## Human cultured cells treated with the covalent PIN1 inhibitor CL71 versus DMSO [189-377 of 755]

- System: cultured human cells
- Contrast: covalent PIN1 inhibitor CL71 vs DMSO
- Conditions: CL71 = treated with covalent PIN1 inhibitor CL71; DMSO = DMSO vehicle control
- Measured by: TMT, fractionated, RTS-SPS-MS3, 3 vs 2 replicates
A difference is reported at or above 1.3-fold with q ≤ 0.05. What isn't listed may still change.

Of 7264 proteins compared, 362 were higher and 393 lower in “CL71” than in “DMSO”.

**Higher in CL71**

| Gene | Fold change | Same direction in |
| --- | --- | --- |
| UGDH | 1.6× | 3/3 |
| MFGE8 | 1.6× | 3/3 |
| HMGCR | 1.6× | 3/3 |
| SMTN | 1.6× | 3/3 |
| FAM110C | 1.6× | 3/3 |
| RSRP1 | 1.6× | 3/3 |
| CUL7 | 1.6× | 3/3 |
| TXN | 1.6× | 3/3 |
| PEX13 | 1.6× | 3/3 |
| RNF146 | 1.6× | 3/3 |
| LMCD1 | 1.6× | 3/3 |
| FOSL2 | 1.6× | 3/3 |
| JUN | 1.6× | 3/3 |
| SQLE | 1.6× | 3/3 |
| TRIML2 | 1.6× | 3/3 |
| SGCB | 1.6× | 3/3 |
| LRRC41 | 1.5× | 3/3 |
| UBIAD1 | 1.5× | 3/3 |
| AIFM2 | 1.5× | 3/3 |
| ERG28 | 1.5× | 3/3 |
| SDCBP | 1.5× | 3/3 |
| IRS2 | 1.5× | 3/3 |
| DNAJB5 | 1.5× | 3/3 |
| KLHL42 | 1.5× | 3/3 |
| SP6 | 1.5× | 3/3 |
| POM121 | 1.5× | 3/3 |
| TSPYL2 | 1.5× | 3/3 |
| SOCS7 | 1.5× | 3/3 |
| PAAT | 1.5× | 3/3 |
| BSDC1 | 1.5× | 3/3 |
| FBXO22 | 1.5× | 3/3 |
| EPHA4 | 1.5× | 3/3 |
| HSPA1A | 1.5× | 3/3 |
| ZNF654 | 1.5× | 3/3 |
| COL1A1 | 1.5× | 3/3 |
| CENATAC | 1.5× | 3/3 |
| USP33 | 1.5× | 3/3 |
| KDM3A | 1.5× | 3/3 |
| PLEKHG1 | 1.5× | 3/3 |
| CCNT2 | 1.5× | 3/3 |
| SC5D | 1.5× | 3/3 |
| TSPYL1 | 1.5× | 3/3 |
| KCTD5 | 1.5× | 3/3 |
| PLD3 | 1.5× | 3/3 |
| PREPL | 1.5× | 3/3 |
| SERPINB8 | 1.5× | 3/3 |
| ITPKC | 1.5× | 3/3 |
| FLYWCH1 | 1.5× | 3/3 |
| BTBD10 | 1.5× | 3/3 |
| IFRD1 | 1.5× | 3/3 |
| LIG4 | 1.5× | 3/3 |
| PCMTD2 | 1.5× | 3/3 |
| TRIM21 | 1.5× | 3/3 |
| FAS | 1.5× | 3/3 |
| ENPP5 | 1.5× | 3/3 |
| MYH15 | 1.5× | 3/3 |
| ZNF746 | 1.5× | 3/3 |
| ABHD5 | 1.5× | 3/3 |
| SERPINB5 | 1.5× | 3/3 |
| RNASEL | 1.5× | 3/3 |
| ZNF136 | 1.5× | 3/3 |
| ELL | 1.5× | 3/3 |
| ARMCX3 | 1.5× | 3/3 |
| C4B | 1.5× | 3/3 |
| TTC13 | 1.5× | 3/3 |
| ZNF227 | 1.5× | 3/3 |
| CLU | 1.5× | 3/3 |
| FKBP14 | 1.5× | 3/3 |
| CHP1 | 1.5× | 3/3 |
| PKD2 | 1.5× | 3/3 |
| NDRG1 | 1.5× | 3/3 |
| ASB6 | 1.5× | 3/3 |
| NOCT | 1.5× | 3/3 |
| ASB3 | 1.5× | 3/3 |
| GARRE1 | 1.5× | 3/3 |
| CCDC186 | 1.5× | 3/3 |
| TUFT1 | 1.5× | 3/3 |
| ZNHIT6 | 1.5× | 3/3 |
| PSAP | 1.4× | 3/3 |
| FOSL1 | 1.4× | 3/3 |
| MGST1 | 1.4× | 3/3 |
| NPC1 | 1.4× | 3/3 |
| RUSC2 | 1.4× | 3/3 |
| SEC22B | 1.4× | 3/3 |
| ITM2B | 1.4× | 3/3 |
| MGAT5 | 1.4× | 3/3 |
| POLH | 1.4× | 3/3 |
| FBXO21 | 1.4× | 3/3 |
| TIGAR | 1.4× | 3/3 |
| YIF1A | 1.4× | 3/3 |
| NUDT9 | 1.4× | 3/3 |
| EPB41L5 | 1.4× | 3/3 |
| TXNL4B | 1.4× | 3/3 |
| ACVR2A | 1.4× | 3/3 |

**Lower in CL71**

| Symbol | Fold change | Same direction in |
| --- | --- | --- |
| GTF2IRD1 | 1.6× | 3/3 |
| H1-0 | 1.5× | 3/3 |
| MCAM | 1.5× | 3/3 |
| ARHGEF19 | 1.5× | 3/3 |
| SNUPN | 1.5× | 3/3 |
| OBI1 | 1.5× | 3/3 |
| DUS1L | 1.5× | 3/3 |
| ESRRA | 1.5× | 3/3 |
| ISYNA1 | 1.5× | 3/3 |
| MTR | 1.5× | 3/3 |
| E2F6 | 1.5× | 3/3 |
| RECQL4 | 1.5× | 3/3 |
| RIN1 | 1.5× | 3/3 |
| ELFN2 | 1.5× | 3/3 |
| F2RL1 | 1.5× | 3/3 |
| PHLDB2 | 1.5× | 3/3 |
| RAD18 | 1.5× | 3/3 |
| MARCKS | 1.5× | 3/3 |
| ZNF385A | 1.5× | 3/3 |
| KEAP1 | 1.5× | 3/3 |
| ZNF587B | 1.5× | 3/3 |
| BRIP1 | 1.5× | 3/3 |
| RBM41 | 1.5× | 3/3 |
| ZGRF1 | 1.5× | 3/3 |
| CLUAP1 | 1.5× | 3/3 |
| NECTIN3 | 1.5× | 3/3 |
| CYP51A1 | 1.5× | 3/3 |
| MELK | 1.5× | 3/3 |
| SLC12A7 | 1.5× | 3/3 |
| ING5 | 1.5× | 3/3 |
| ID1 | 1.5× | 3/3 |
| EFNB2 | 1.5× | 3/3 |
| PDSS1 | 1.5× | 3/3 |
| MMACHC | 1.5× | 3/3 |
| CSNK1D | 1.5× | 3/3 |
| DENND3 | 1.5× | 3/3 |
| HPCAL4 | 1.5× | 3/3 |
| MYC | 1.5× | 3/3 |
| CAPN15 | 1.5× | 3/3 |
| TYMS | 1.5× | 3/3 |
| PKMYT1 | 1.5× | 3/3 |
| ANO1 | 1.5× | 3/3 |
| COA7 | 1.5× | 3/3 |
| JADE1 | 1.5× | 3/3 |
| MKS1 | 1.5× | 3/3 |
| CALCOCO2 | 1.5× | 3/3 |
| RARA | 1.5× | 3/3 |
| CAV1 | 1.5× | 3/3 |
| DHRS3 | 1.5× | 3/3 |
| HLTF | 1.5× | 3/3 |
| RPUSD3 | 1.5× | 3/3 |
| TCF3 | 1.5× | 3/3 |
| CIAO3 | 1.5× | 3/3 |
| SEMA3C | 1.5× | 3/3 |
| L3MBTL2 | 1.5× | 3/3 |
| MLPH | 1.5× | 3/3 |
| RAI1 | 1.5× | 3/3 |
| ZNF512B | 1.5× | 3/3 |
| FAAH | 1.5× | 3/3 |
| DVL1 | 1.5× | 3/3 |
| SOX13 | 1.5× | 3/3 |
| MCRIP2 | 1.5× | 3/3 |
| BRWD1 | 1.5× | 3/3 |
| UNC13D | 1.5× | 3/3 |
| SPA17 | 1.5× | 3/3 |
| E2F4 | 1.5× | 3/3 |
| KBTBD4 | 1.5× | 3/3 |
| SPG11 | 1.5× | 3/3 |
| TBC1D8 | 1.5× | 3/3 |
| STX10 | 1.5× | 3/3 |
| DENND5B | 1.5× | 3/3 |
| SEZ6L2 | 1.5× | 3/3 |
| SYNE2 | 1.5× | 3/3 |
| ZNF618 | 1.5× | 3/3 |
| FGD6 | 1.5× | 3/3 |
| RHOBTB3 | 1.5× | 3/3 |
| AMZ2 | 1.5× | 3/3 |
| RUNX2 | 1.5× | 3/3 |
| S100A14 | 1.5× | 3/3 |
| WDR35 | 1.5× | 3/3 |
| NR2F1 | 1.5× | 3/3 |
| CTDSP1 | 1.5× | 3/3 |
| SARS2 | 1.4× | 3/3 |
| SLC38A5 | 1.4× | 3/3 |
| UBR3 | 1.4× | 3/3 |
| FAAP100 | 1.4× | 3/3 |
| MLLT10 | 1.4× | 3/3 |
| VEZF1 | 1.4× | 3/3 |
| PRXL2C | 1.4× | 3/3 |
| UVSSA | 1.4× | 3/3 |
| ITGB4 | 1.4× | 3/3 |
| CRCP | 1.4× | 3/3 |
| FAT1 | 1.4× | 3/3 |
| PCLAF | 1.4× | 3/3 |
| RGS12 | 1.4× | 3/3 |